## Mcpt4 Mast cell protease 4, Mus musculus [P21812]

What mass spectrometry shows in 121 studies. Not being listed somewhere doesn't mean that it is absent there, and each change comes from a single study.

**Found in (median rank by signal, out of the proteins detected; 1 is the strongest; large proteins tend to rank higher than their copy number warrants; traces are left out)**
- peritoneal mast cells  rank 3 of 4700 (1 study)
- mast cells  rank 7 of 6600 (1 study)
- peritoneal exudate cells  rank 68 of 4700 (1 study)
- subcutaneous white adipose tissue  rank 80 of 6100 (3 studies, 71 to 1200)
- paw skin  rank 160 of 6900 (2 studies, 120 to 200)
- thoracic aorta  rank 230 of 7900 (1 study)
- ear dermis  rank 140 of 2000 (1 study)
- back skin dermis  rank 140 of 1900 (1 study)
- dorsal root ganglion  rank 500 of 8800 (2 studies, 310 to 690)
- aortic root  rank 270 of 2400 (1 study)
- adipose tissue  rank 500 of 6500 (1 study)
- forepaw  rank 360 of 3500 (1 study)
- sciatic nerve  rank 580 of 6700 (4 studies, 330 to 1900)
- orthotopic ovarian tumor  rank 230 of 930 (1 study)
- soleus muscle  rank 590 of 4500 (6 studies, 290 to 2300)
- peritoneal macrophages  rank 830 of 6800 (1 study)
- aorta  rank 670 of 4000 (4 studies, 590 to 1900)
- muscle-tendon junction  rank 620 of 3400 (1 study)
- extensor digitorum longus muscle  rank 640 of 3400 (2 studies, 350 to 930)
- aortic arch  rank 400 of 1300 (2 studies, 250 to 540)
- carotid artery  rank 190 of 300 (1 study)
- triceps brachii muscle  rank 510 of 2000 (1 study)
- hepatocellular carcinoma tumor  rank 390 of 1100 (1 study)
- gastrocnemius muscle  rank 680 of 3100 (6 studies, 480 to 2100)
- trachea  rank 460 of 1300 (1 study)
- gonadal white adipocytes  rank 1100 of 7600 (1 study)
- tendon  rank 720 of 3000 (2 studies, 100 to 1300)
- skin  rank 700 of 2600 (4 studies, 220 to 1500)
- back skin  rank 850 of 3600 (1 study)
- brown adipose tissue  rank 1000 of 5000 (6 studies, 880 to 1600)
- skeletal muscle fibers  rank 570 of 1500 (3 studies, 360 to 1300)
- flexor digitorum brevis muscle  rank 630 of 1700 (1 study)
- epididymal white adipose tissue  rank 1200 of 5500 (4 studies, 400 to 1700)
- quadriceps muscle  rank 960 of 3100 (3 studies, 530 to 1400)
- colon (Mus musculus with Citrobacter rodentium)  rank 1200 of 4700 (1 study)
- skeletal muscle  rank 1100 of 3600 (11 studies, middle half 800 to 1600)
- right ventricle  rank 1200 of 4800 (2 studies, 930 to 1500)
- left ventricle  rank 1300 of 4800 (3 studies, 1000 to 2100)
- dorsal root ganglion macrophages  rank 870 of 1900 (1 study)
- prostate  rank 1200 of 3100 (2 studies, 800 to 1500)
- thymus  rank 1900 of 7900 (2 studies, 450 to 3400)
- muscle  rank 1400 of 3500 (2 studies, 1100 to 1600)
- sublingual gland  rank 1500 of 3900 (1 study)
- nucleus pulposus  rank 1600 of 4300 (1 study)
- heart left ventricle  rank 1900 of 5100 (1 study)
- right atrium  rank 2000 of 5500 (2 studies, 600 to 3400)
- tibialis anterior muscle  rank 1200 of 2000 (3 studies, 720 to 1400)
- gastric epithelial cells  rank 1900 of 4400 (1 study)
- subcutaneous adipose tissue  rank 2500 of 6200 (2 studies, 460 to 4500)
- heart  rank 2200 of 4800 (8 studies, middle half 1200 to 2800)
- pelvis  rank 2500 of 6100 (1 study)
- submandibular gland  rank 2100 of 3900 (1 study)
- T cells  rank 2400 of 5100 (2 studies, 2100 to 2700)
- pancreas  rank 3100 of 7000 (3 studies, 340 to 5200)
- spleen  rank 3100 of 6600 (5 studies, 2200 to 3300)
- ovary  rank 3200 of 6900 (2 studies, 2000 to 4500)
- visceral adipose tissue  rank 3100 of 6300 (2 studies, 1300 to 5000)
- pancreatic islets  rank 2900 of 5500 (1 study)
- circle of Willis  rank 2700 of 4000 (1 study)
- gonadal adipose tissue  rank 3500 of 6400 (1 study)
- forearm bone  rank 3500 of 6400 (1 study)
- CD4+ T cells  rank 3700 of 7200 (2 studies, 2600 to 4800)
- stomach  rank 3800 of 7700 (3 studies, 3100 to 4700)
- forebrain  rank 4100 of 7600 (1 study)
- diaphragm  rank 4200 of 6100 (1 study)
- CD8+ T cells  rank 4900 of 7700 (1 study)
- microglia  rank 4800 of 7000 (1 study)
- lung  rank 5600 of 9100 (3 studies, 1100 to 5700)
- kidney  rank 7200 of 11000 (1 study)

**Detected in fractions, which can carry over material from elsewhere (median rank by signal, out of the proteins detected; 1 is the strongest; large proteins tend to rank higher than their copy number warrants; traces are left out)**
- mast cells, secretome  rank 10 of 340 (1 study)
- pancreas, peptide fraction (molecular weight cut-off filtrate)  rank 21 of 510 (1 study)
- mast cell intracellular traps, secretome  rank 22 of 440 (1 study)
- brain, peptide fraction (molecular weight cut-off filtrate)  rank 59 of 630 (1 study)
- sciatic nerve, myelin  rank 83 of 1000 (1 study)
- skeletal muscle, insoluble fraction  rank 390 of 1800 (1 study)
- prostate dorsolateral lobe, extracellular matrix  rank 350 of 1200 (1 study)
- heart, mitochondria  rank 510 of 2500 (2 studies, 480 to 530)
- brown adipose tissue, mitochondria  rank 690 of 4300 (1 study)
- gonadal white adipocytes, culture medium  rank 1100 of 6900 (1 study)

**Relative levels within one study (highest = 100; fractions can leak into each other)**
- tendon 100, muscle-tendon junction 13, skeletal muscle 5
- subcutaneous white adipose tissue 100, skeletal muscle 46, spleen 27, stomach 26, down to gonadal adipose tissue 21
- paw skin 100, sciatic nerve 41, dorsal root ganglion 40

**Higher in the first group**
- LPS + IL-4 stimulation vs naive [primary B cells from mouse lymph nodes, activated in culture]: quantified only in LPS + IL-4 (n=3)
- DSS colitis day 80 vs healthy [decellularized extracellular matrix of colon from mice]: quantified only in DSS day 80 (n=5)
- COX10 knockout vs wild type [gastrocnemius muscle of adult male mice]: 2.6x (n=3)
- IgE and IL-4 vs untreated [cultured primary mouse mast cells]: 1.7x (n=4)
- 14-week-old vs 4-week-old females [sciatic nerve of C57BL/6J mice]: 4.5x (n=3)
- low-pain neuromas vs uninjured intact nerves [sciatic nerve tissue of adult mice]: 1.4x (n=6)
- high-pain neuromas vs uninjured intact nerves [sciatic nerve tissue of adult mice]: 1.4x (n=6)
- old vs young [back skin of mice]: 2.1x (n=4)

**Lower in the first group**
- high-fat diet vs regular chow diet, 3 months [aorta of Ldlr-deficient mice]: 1.5x (n=4)
- Emc3 knockout vs floxed control [brown adipose tissue of mice]: 2.1x (n=3)
- Ant2 knockout vs wild type [CD8 T cells from spleen of mice]: quantified only in Wild type (n=5)
- Tfam knockout vs control [Percoll-purified mitochondria from hearts of mice]: 2.2x (n=2)
- IL-4 and IL-33 vs untreated [cultured primary mouse mast cells]: 1.6x (n=4)
- overfeeding-induced obesity vs ad libitum obesity [conditioned medium from ex vivo cultured perigonadal adipose tissue of adult male C57BL/6J mice]: 2.7x (n=5)
- voluntary wheel running vs sedentary, female mice at ZT16 [quadriceps muscle of young mice]: 1.6x (n=3)
- skin incision vs sham [skin of mice]: 2.2x (n=3)
- cold (5 °C) vs thermoneutral (30 °C), 3 weeks [subcutaneous white adipose tissue of male C57BL/6J mice]: 1.6x (n=5)
- high-fat diet vs control diet [visceral white adipose tissue of adult male C57BL/6 mice]: 2.3x (n=6)

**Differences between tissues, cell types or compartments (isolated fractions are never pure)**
- dorsal spinal cord vs dorsal root ganglia [Mus musculus]: quantified only in DRG (n=6)
- kidney vs liver, ZT4 [Mus musculus nuclear extract]: quantified only in Kidney ZT4 (n=3)
- kidney vs liver, ZT7 [Mus musculus nuclear extract]: 3.3x higher (n=3)
- kidney vs liver, ZT10 [Mus musculus nuclear extract]: 4.1x higher (n=3)
- lung vs liver, ZT10 [Mus musculus nuclear extract]: 2.7x higher (n=3)
- sorted mast cells vs total peritoneal exudate cells [Mus musculus]: 21x higher (n=6)
- tendon vs central muscle [soleus muscle of mice, dissected into parts]: 18x higher (n=4)
- tendon vs muscle-tendon junction [soleus muscle of mice, dissected into parts]: 7.9x higher (n=4)